# Vaccinia virus OPG097 (Protein OPG097)

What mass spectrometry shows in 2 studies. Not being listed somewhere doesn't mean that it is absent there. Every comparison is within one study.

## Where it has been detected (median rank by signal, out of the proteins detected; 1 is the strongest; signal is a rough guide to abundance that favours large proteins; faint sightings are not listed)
* HFFF-TERT fibroblasts (Homo sapiens with Vaccinia virus): rank 980 of 7200 (1 study)

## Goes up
* vaccinia virus 4 h vs 18 h mock [human HFFF-TERT fibroblasts]: 1.6× (n=3)
* vaccinia virus 6 h vs 18 h mock [human HFFF-TERT fibroblasts]: 3.6× (n=3)
* vaccinia virus 8 h vs 18 h mock [human HFFF-TERT fibroblasts]: 9.8× (n=3)
* vaccinia virus 12 h vs 18 h mock [human HFFF-TERT fibroblasts]: 25× (n=3); this study has 3 more such comparisons
* vvDD-IL15 vaccinia virus infection vs mock [human PANC-1 pancreatic carcinoma cells]: 6.2× (n=4)
* vvDD-IL2 vaccinia virus infection vs mock [human PANC-1 pancreatic carcinoma cells]: 5.8× (n=4)

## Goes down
* MG132 (from 2 h after infection) vs no MG132, in vaccinia virus infection at 12 h [human HFFF-TERT fibroblasts]: 3.5× (n=3)

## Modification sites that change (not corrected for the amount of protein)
* T3 phosphorylation (P07614): vvDD-IL2 vaccinia virus infection vs mock [human PANC-1 pancreatic carcinoma cells]: 3.5× higher (n=4)
* T8 phosphorylation (P07614): vvDD-IL2 vaccinia virus infection vs mock [human PANC-1 pancreatic carcinoma cells]: 3.7× higher (n=4)